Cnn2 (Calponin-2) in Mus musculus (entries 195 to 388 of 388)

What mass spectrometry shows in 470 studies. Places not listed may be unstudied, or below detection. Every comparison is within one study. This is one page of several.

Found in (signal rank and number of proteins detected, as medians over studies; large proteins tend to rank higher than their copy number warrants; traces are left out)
- distal colon; rank 2900 of 6000 (1 study)
- E0771 cells; rank 3000 of 6000 (1 study)
- heart left ventricle; rank 2600 of 4600 (4 studies, 1700 to 3200)
- microglia; rank 3100 of 6100 (8 studies, middle half 2700 to 4100)
- peritoneal macrophages; rank 3300 of 6800 (1 study)
- testis; rank 3600 of 8400 (5 studies, 2800 to 4100)
- J774A.1 cells; rank 3100 of 5900 (1 study)
- cortical GFP-negative cells; rank 2700 of 4700 (1 study)
- KPK cells; rank 2400 of 3700 (1 study)
- bone marrow pro/pre-B cells; rank 2600 of 4200 (1 study)
- colon epithelial cells; rank 3300 of 6800 (3 studies, 520 to 3900)
- hippocampus; rank 3300 of 6700 (2 studies, 3000 to 3600)
- KP-1 cells; rank 2500 of 3600 (1 study)
- round spermatids; rank 3500 of 7000 (1 study)
- cortical neurons; rank 3700 of 7700 (2 studies, 3200 to 4100)
- liver; rank 3200 of 6000 (31 studies, middle half 2600 to 4000)
- dorsal root ganglion; rank 3400 of 6600 (2 studies, 2100 to 4700)
- pancreatic islets; rank 3100 of 5600 (2 studies, 1600 to 4700)
- submandibular gland; rank 2600 of 3900 (1 study)
- gastric epithelial cells; rank 2800 of 4400 (1 study)
- diaphragm; rank 3300 of 6100 (1 study)
- colon (Mus musculus with Citrobacter rodentium); rank 3000 of 4700 (1 study)
- CGR8 cells; rank 3400 of 6000 (1 study)
- brown adipose tissue; rank 3400 of 6000 (4 studies, 1200 to 3800)
- neocortex; rank 3200 of 5100 (1 study)
- pancreas; rank 4000 of 7400 (2 studies, 3800 to 4200)
- intestinal epithelial cells; rank 4000 of 7300 (1 study)
- striatum; rank 4000 of 7200 (2 studies, 3400 to 4600)
- Ba/F3 cells; rank 3400 of 5300 (2 studies, 3000 to 3800)
- pluripotent stem cells; rank 4000 of 7000 (1 study)
- gastruloids; rank 3400 of 5000 (1 study)
- mammary xenograft tumor (Homo sapiens with Mus musculus); rank 4500 of 8100 (1 study)
- brain; rank 5100 of 8600 (4 studies, 400 to 6000)
- cortex; rank 4500 of 6700 (1 study)
- cerebral cortex; rank 5000 of 7700 (2 studies, 4200 to 5800)

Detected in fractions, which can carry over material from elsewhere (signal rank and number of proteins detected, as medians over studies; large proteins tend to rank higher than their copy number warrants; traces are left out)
- embryonic fibroblasts, membranes; rank 180 of 3700 (1 study)
- T-cell blasts, T-cell immunological synaptosomes; rank 200 of 3300 (1 study)
- hepatic stellate cells, cytosol; rank 220 of 3100 (1 study)
- bone marrow neutrophils, neutrophil extracellular traps; rank 280 of 4600 (1 study)
- hepatic stellate cells, membranes; rank 290 of 3900 (1 study)
- bone marrow neutrophils, neutrophil extracellular traps (Mus musculus with SFTS virus); rank 340 of 4200 (1 study)
- embryonic fibroblasts, cytoplasm; rank 240 of 2000 (1 study)
- iKras PDAC cells, OOPS organic phase; rank 290 of 2600 (1 study)
- induced regulatory T cells, cell surface; rank 280 of 2400 (1 study)
- lung, nuclear extract; rank 500 of 7400 (1 study)
- astrocytes, culture medium; rank 360 of 3400 (1 study)
- C2C12 cells, cytoplasm; rank 510 of 6900 (1 study)
- lung, soluble fraction; rank 270 of 1900 (1 study)
- lung, insoluble fraction; rank 310 of 2000 (1 study)
- iKras PDAC cells, RNA-bound proteins (OOPS interface); rank 400 of 2200 (1 study)
- cytotoxic T cells, culture medium; rank 280 of 1000 (1 study)
- epiblast stem cells, chromatin; rank 570 of 4000 (1 study)
- T-cell blasts, exosomes; rank 510 of 3100 (1 study)
- bone marrow, cytoplasm; rank 840 of 7300 (1 study)
- E0771 LM2 cells, plasma membrane; rank 630 of 3300 (1 study)
- bone marrow, membranes; rank 1000 of 8500 (1 study)
- small intestinal epithelial cells, membranes; rank 950 of 6400 (1 study)
- 9091 pancreatic cancer cells, culture medium; rank 630 of 2700 (1 study)
- heart, mitochondria; rank 600 of 2000 (1 study)
- small intestinal epithelial cells, cytosol; rank 990 of 4900 (1 study)
- mesothelial cells, cytosol; rank 980 of 4200 (1 study)
- gonadal white adipocytes, culture medium; rank 1200 of 6900 (1 study)
- primary myoblasts, cytoplasm; rank 1000 of 3800 (1 study)
- mesothelial cells, membranes; rank 1300 of 6000 (1 study)
- brain microvessels, microvascular fragments; rank 1800 of 9100 (1 study)
- kidney, nuclear extract; rank 1700 of 7200 (1 study)

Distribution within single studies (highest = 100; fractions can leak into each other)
- mesangial cells 100, glomerular endothelial cells 21, podocytes 12
- lung 100, spleen 92, thymus 33
- late 2-cell embryo 100, 8-cell embryo 17, blastocyst 8
- cultured microglia 100, microglia 9
- kidney 100, liver 39, brain 26
- lung 100, spleen 77, bone marrow 69, stomach 32, down to skeletal muscle 9
- sciatic nerve 100, paw skin 73, dorsal root ganglion 23, dorsal spinal cord 14
- fractions of 4T1 cells: blebbisomes 100, motile vesicles 35, large extracellular vesicles 23, small extracellular vesicles 22, down to 2800 g pellet 18

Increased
- blastocyst vs full-grown oocyte [blastocysts from C57BL/6J female x PWK/PhJ male mice, cultured in vitro from 8-cell embryos vs full-grown oocytes of C57BL/6J female mice]: quantified only in Blastocyst (n=2)
- high-fat diet vs normal chow diet [interscapular brown adipose tissue of mice]: 1.6× (n=4)
- Zbed6 knockout vs wild type [C2C12 mouse myoblast cells]: 1.9×
- germ-free vs conventional microbiota [cecum of adult female C57BL/6J mice]: 1.6× (n=7)
- DSS-induced colitis vs healthy control [colon of adult C57BL/6 mice]: 2.1× (n=2)
- DSS colitis day 80 vs healthy [decellularized extracellular matrix of colon from mice]: 2.1× (n=5)
- wild-type C. rodentium-attached cells (6 dpi) vs uninfected [EpCAM+ colonic epithelial cells sorted from distal colon of C57BL/6 mice]: 1.6× (n=3)
- C. rodentium-attached vs non-attached cells, wild-type infection at 6 dpi [EpCAM+ colonic epithelial cells sorted from distal colon of C57BL/6 mice]: 1.5× (n=3)
- 72 h of epiblast-like cell induction vs untreated [mouse embryonic stem cells (E14TG2a) differentiated towards epiblast-like cells]: 5.8× (n=4)
- serum/LIF steady state vs 2iL ground state [mouse E14Tg2a embryonic stem cells]: 23× (n=3)
- epiblast-like stem cells (72 h) vs 2iL ground state [mouse E14Tg2a embryonic stem cells]: 1.8× (n=3)
- 2iL to serum/LIF for 1 day vs 2iL [mouse E14Tg2a embryonic stem cells]: 3.2× (n=3)
- 2iL to serum/LIF for 7 days vs 2iL [mouse E14Tg2a embryonic stem cells]: 12× (n=3); this study has 2 more such comparisons
- XO vs XX wild type [female 1.8 XX mouse embryonic stem cells]: 2.7× (n=6)
- epiblast-like cells (48 h differentiation) vs naive embryonic stem cells, both wild type [epiblast-like cells differentiated for 48 h from mouse J1 embryonic stem cells vs naive mouse J1 embryonic stem cells cultured in 2i/LIF]: 3.9× (n=3)
- Elp3 knockout vs control, both DMSO [mouse EPP2 pancreatic cancer cells with doxycycline-induced Cas9]: 1.6× (n=5)
- 50 nM rapamycin (40 h) vs DMSO in control cells [mouse EPP2 pancreatic cancer cells with doxycycline-induced Cas9]: 1.8× (n=5)
- 50 nM rapamycin (40 h) vs DMSO in Ctu1 knockout cells [mouse EPP2 pancreatic cancer cells with doxycycline-induced Cas9]: 1.5× (n=5)
- heterozygous Chchd10 mutant knock-in vs wild type [heart tissue of mice]: 1.3× (n=4)
- day 4 neutrophils vs day 0 progenitors, control cells [neutrophils differentiated from mouse Hoxb8 cells for 4 days vs mouse Hoxb8 cell-derived progenitors, before differentiation]: 8.4× (n=3)
- unilateral ureteral obstruction vs sham operation [kidney of adult mice]: quantified only in UUO (n=5)
- liver-specific Uox knockout vs control [kidney of mice with hepatocyte-specific Uox deletion and control mice]: 1.7× (n=6)
- ethanol vs untreated, in wild-type cells [mouse kidney medullary (KM) cells]: 1.8× (n=3)
- Slc33a1 knockout with empty vector vs Slc33a1 cDNA add-back [Slc33a1 knockout KPK mouse lung cancer cells]: 1.8× (n=3)
- chronic hypoxia added to high-fat diet and L-NAME vs high-fat diet and L-NAME alone [left ventricle of adult mice]: 1.5× (n=5)
- MC38 liver metastases vs intact liver [decellularized and ECM-enriched liver of C57BL/6 mice]: 16× (n=4)
- CCl4 vs olive oil control [liver of male C57BL/6 mice]: 1.9× (n=3)
- hepatocyte-specific Atg7 knockout vs control [cytoplasmic fraction of livers from 3-month-old C57BL/6 mice]: 2.9×
- 32 °C vs 37 °C, both in 350 mOsm/l medium [quiescent primary lung fibroblasts from mice, grown to confluence in culture]: 1.3× (n=2)
- Neisseria OMVs (50 µg/mL, 24 h) vs PBS [mouse macrophages in culture]: 2× (n=3)
- IgE and IL-33 vs untreated [cultured primary mouse mast cells]: 1.7× (n=4)
- monocytic MDSC vs TAM [purified monocytic myeloid-derived suppressor cells differentiated ex vivo from bone marrow of C57BL/6 mice vs ex vivo differentiated bone marrow-derived myeloid cells of C57BL/6 mice cultured in B16F0-MCSF conditioned medium]: 9.4× (n=3)
- cycloheximide vs control [mouse NIH/3T3 fibroblasts]: 2.1× (n=4)
- cerulein-induced acute pancreatitis vs sham [pancreas of mice]: 2× (n=6)
- IFN-γ activation vs resting [phagosomes isolated from RAW264.7 mouse macrophages]: 3.3× (n=3)
- Pkp2 conditional knockout vs control [right ventricle of mice]: 1.5× (n=5)
- 4 weeks vs 1 week of age [spleen of C57BL/6J mice]: 1.9× (n=10)
- smooth muscle-specific LRP1 knockout vs wild type [superior mesenteric artery of 14-week-old mice]: 3.7× (n=4)
- NHWD870 (4 mg/kg, 3 weeks) vs untreated [testis of six-week-old male C57 mice]: 1.5× (n=3)
- proximal tubule megalin deletion vs Cre-negative control, before cardiac arrest and CPR [24 h urine collections from adult LRP2(fl/fl);apoE-Cre mice]: quantified only in Megalin-deficient before (n=2)

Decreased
- high-fat diet vs normal chow diet [aorta arch of adult male Ldlr-/- mice]: 1.6× (n=5)
- angiotensin II infusion vs saline [aorta segments of adult male Apoe-/- mice]: 1.5× (n=48)
- angiotensin II infusion vs saline [aorta segments of adult male Ldlr-/- mice]: 1.6× (n=48)
- high-fat diet vs regular chow diet, 6 months [aorta of Ldlr-deficient mice]: 1.8× (n=4)
- smooth muscle Srf knockout vs Cre-negative control [whole aorta of Srf-floxed mice treated with tamoxifen]: 1.9× (n=6)
- LPS + IL-4 stimulation vs naive [primary B cells from mouse lymph nodes, activated in culture]: 3.2× (n=3)
- activated vs naive [primary B cells from mouse lymph nodes]: 4.7× (n=3)
- LPS and IL-4 (24 h) vs naive [CD19+ B cells sorted from lymph nodes of adult C57BL/6 mice]: 2× (n=3)
- TLR9 ligand added vs none, in wild-type B cells stimulated with anti-IgM and anti-CD40 [splenic CD23+ B cells from mice, purified and stimulated in vitro]: 1.7× (n=4)
- TLR9 ligand added vs none, in Rock1 knockout B cells stimulated with anti-IgM and anti-CD40 [splenic CD23+ B cells from mice, purified and stimulated in vitro]: 1.7× (n=4)
- anti-CD40 (40 h) vs naive [B cells purified from lymph nodes of adult C57BL/6 mice]: 1.7× (n=3)
- anti-CD40 + IL-4 (40 h) vs naive [B cells purified from lymph nodes of adult C57BL/6 mice]: 2.6× (n=3)
- anti-IgM (40 h) vs naive [B cells purified from lymph nodes of adult C57BL/6 mice]: 2.4× (n=3)
- anti-IgM + anti-CD40 (40 h) vs naive [B cells purified from lymph nodes of adult C57BL/6 mice]: 3.2× (n=3); this study has 2 more such comparisons
- FOXO inhibitor vs none, both under mTOR inhibitor for 2 days [single pre-implantation mouse embryos]: 1.7× (n=5)
- FOXO inhibitor vs none, both under mTOR inhibitor for 5 days [single pre-implantation mouse embryos]: 2.1× (n=4)
- methyl beta-cyclodextrin (6 h) vs vehicle [membrane fraction of bone marrow cells from INR leukemic mice cultured ex vivo]: 1.7× (n=3)
- Compound 27 Elovl1 inhibitor (7 days) vs vehicle [membrane fraction of bone marrow cells from INR leukemic mice co-cultured with bone marrow endothelial cells]: 1.8× (n=3)
- chronic inflammation vs control, in CD11b-low precursors [Ly6C-high CD11b-low monocytes (homeostatic osteoclast precursors) sorted from bone marrow of mice]: 1.6× (n=4)
- CD3/CD28 activation for 24 h vs non-stimulated, empty vector [primary CD4+ T cells from mice transduced with an empty vector]: 1.7× (n=4)
- CD3/CD28 activation for 48 h vs non-stimulated, empty vector [primary CD4+ T cells from mice transduced with an empty vector]: 1.9× (n=4)
- CD3/CD28 stimulation for 48 h vs not stimulated, Foxk1 knockout [CD8+ T cells from wild-type mice]: 3× (n=4)
- EGF + bFGF vs bFGF alone (10-day culture) [astrocytes cultured from postnatal cerebral cortex of C57BL/6J mice]: 1.5× (n=4)
- CYLD-deficient vs wild-type, day 4 of reprogramming [mouse embryonic fibroblasts and early iPSC colonies during reprogramming with Yamanaka factors]: 2.5× (n=3)
- day 3 vs day 0 of reprogramming, wild-type [mouse embryonic fibroblasts and early iPSC colonies during reprogramming with Yamanaka factors]: 6.1× (n=3)
- day 3 vs day 0 of reprogramming, CYLD-deficient [mouse embryonic fibroblasts and early iPSC colonies during reprogramming with Yamanaka factors]: 2.6× (n=3)
- Lonp1 siRNA knockdown (48 h) vs non-targeting siRNA [immortalized mouse embryonic fibroblasts]: 2.5× (n=3)
- Clpp knockout plus Lonp1 knockdown vs control [immortalized mouse embryonic fibroblasts]: 1.9× (n=3)
- Lonp1 siRNA knockdown vs non-targeting siRNA, both in Clpp knockout cells [immortalized mouse embryonic fibroblasts]: 2× (n=3)
- CHIR99021 only (PD0325901 withdrawn) for 3 days vs 2iL [mouse E14Tg2a embryonic stem cells]: 2.9× (n=3)
- 2i + LIF medium vs serum + LIF medium [46C mouse embryonic stem cells]: 1.6× (n=2)
- mTOR inhibitor (48 h) vs untreated [mouse E14 embryonic stem cells]: 2.5× (n=3)
- 48 h vs 0 h [mouse embryonic stem cell-derived gastruloids]: 1.7× (n=3)
- 72 h vs 0 h [mouse embryonic stem cell-derived gastruloids]: 1.7× (n=3)
- 96 h vs 0 h [mouse embryonic stem cell-derived gastruloids]: 2× (n=3)
- 120 h vs 0 h [mouse embryonic stem cell-derived gastruloids]: 2.6× (n=3)
- hypoxia (10% O2) 24 h vs normoxia [mouse HL-1 cardiomyocyte cells]: 2× (n=3)
- hypoxia (10% O2) 48 h vs normoxia [mouse HL-1 cardiomyocyte cells]: 1.7× (n=3)
- high-fat diet-induced obesity vs chow-fed control [inguinal white adipose tissue of adult male C57BL/6J mice]: 1.7× (n=5)
- Mycobacterium tuberculosis infection (MOI 5, 24 h) vs uninfected [J774.2 mouse macrophage cells]: 1.6× (n=3)
- 4 weeks vs 1 week of age [kidney of C57BL/6J mice]: 3× (n=10)
- AML1-ETO-driven vs MLL-AF9-driven leukemia [leukemia stem cell-enriched GFP+Kit+ bone marrow cells from mice transplanted with LSK cells transduced with an oncogene]: 1.6× (n=4)
- Slc6a6 (TauT) knockout vs wild type [Lin-negative leukemia stem cells sorted from spleens of leukemic mice]: 1.7× (n=5)
- 4 weeks vs 1 week of age [liver of C57BL/6J mice]: 1.9× (n=10)
- osmotic stress (sucrose 450 mosm/L, 24 h) vs control medium, both mock transfected [mouse embryonic fibroblast (MEF) cells]: 2.4× (n=5)
- osmotic stress (sucrose 450 mosm/L, 24 h) vs control medium, both Bpgm knockdown [mouse embryonic fibroblast (MEF) cells]: 2.5× (n=5)
- APP NL-G-F knock-in vs wild type, 12 months old [CD11b-positive microglia isolated from cerebrum of mice]: 2.3× (n=3)
- CpG vs mock [MutuDC dendritic cell line from mouse]: 1.5× (n=3)
- 24 h activation with anti-CD3/CD28 vs resting, young mice [naive CD4+ T cells purified from spleens of mice]: 2.6× (n=3)
- Erk1 R84H vs wild-type Erk1, day 3 [NIH3T3 mouse fibroblast stable clones expressing human Erk1]: 1.5× (n=3)
- day 3 vs day 1 after plating, Erk1 R84H [NIH3T3 mouse fibroblast stable clones expressing human Erk1]: 1.8× (n=3)
- retinoic acid (36 h) vs untreated [in vitro cultured undifferentiated spermatogonia from mouse testis]: 1.6× (n=3)
- activated (CD11a-positive) vs control (CD11a-negative) CD4+ T cells, in P2rx7 knockout mice [flow-sorted splenic CD4+ T cells from Plasmodium chabaudi-infected mice at day 6 of infection]: 1.6× (n=3)
- cold (5 °C) vs thermoneutral (30 °C), 3 weeks [subcutaneous white adipose tissue of male C57BL/6J mice]: 1.7× (n=5)
- hypoxia vs normoxia, wild type [murine T cells]: 1.6× (n=4)

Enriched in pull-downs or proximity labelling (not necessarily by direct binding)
- Twinkle-APEX2 vs empty vector [APEX2 proximity-labelling streptavidin pull-downs from mouse C2C12 myoblasts]: quantified only in Twinkle-APEX2 (n=3)
- Twinkle-K320E-APEX2 vs empty vector [APEX2 proximity-labelling streptavidin pull-downs from mouse C2C12 myoblasts]: quantified only in K320E-APEX2 (n=3)
- anti-GR pull-down vs IgG pull-down, in wild-type cells [anti-GR ChIP pull-downs from mouse embryonic fibroblasts]: 4.2× (n=3)
- HDAC6 pull-down in wild-type vs HDAC6 knockout cells, both treated with cytochalasin D [anti-HDAC6 pull-downs from mouse fibroblast cells]: 8.5× (n=3)
- HDAC6 pull-down in wild-type vs HDAC6 knockout cells, both unstressed [anti-HDAC6 pull-downs from mouse fibroblast cells]: 3.9× (n=3)
- BirA*-PDLIM5 proximity labelling vs BirA* control [streptavidin pull-downs of biotinylated proteins from mouse im-PSC-C2 pancreatic fibroblasts]: 2.5× (n=3)

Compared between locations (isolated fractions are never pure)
- MoVes vs small EVs [extracellular vesicles from mouse 4T1 breast cancer cells]: 1.6× higher (n=3)
- isolated brain endothelial cells vs full brain tissue [Mus musculus]: 23× higher (n=4)
- cTECs vs mTECs [Mus musculus]: 1.5× higher (n=3)
- kidney vs brain [Mus musculus]: 3.8× higher (n=2)
- kidney vs liver, ZT4 [Mus musculus nuclear extract]: 7.8× higher (n=3)
- kidney vs liver, ZT7 [Mus musculus nuclear extract]: 5.8× higher (n=3)
- abscess vs cortex, 4 days post infection [Mus musculus]: 3.2× higher (n=3)
- lung vs kidney [Mus musculus]: quantified only in lung (n=3)
- lung vs liver, ZT7 [Mus musculus nuclear extract]: 30× higher (n=3)
- lung vs liver, ZT10 [Mus musculus nuclear extract]: 21× higher (n=3)
- mesangial cells vs endothelial cells [Mus musculus]: 4.8× higher (n=5)
- nucleus vs cytosol [mouse neural stem cells]: 1.6× higher (n=4)
- pDC vs cDC1 [Mus musculus]: 1.7× lower (n=4)
- preCFU-E vs preMegE, both wild type [Mus musculus]: 2.4× lower (n=3)
- epithelial cell-enriched fraction vs whole jejunum tissue [Mus musculus]: 1.7× lower (n=9)
- TIS vs parental cell lysate [Mus musculus T-cell blasts]: 11× higher (n=3)
- exosomes vs parental cell lysate [Mus musculus T-cell blasts]: 4.3× higher (n=3)
- TIS vs parental cell lysate [Mus musculus T-cell blasts]: 14× higher (n=3)
- thymus vs spleen [Mus musculus]: 3.2× lower (n=3)